== MGAL_10B042601, threonine--tRNA ligase in Mytilus galloprovincialis [A0A8B6C556] ==

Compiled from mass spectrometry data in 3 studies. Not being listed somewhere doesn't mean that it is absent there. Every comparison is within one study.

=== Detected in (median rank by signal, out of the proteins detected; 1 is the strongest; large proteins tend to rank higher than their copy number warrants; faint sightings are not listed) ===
* gill | rank 220 of 3600 (1 study)
* hemocytes | rank 210 of 1100 (1 study)
* oocytes | rank 450 of 2700 (1 study)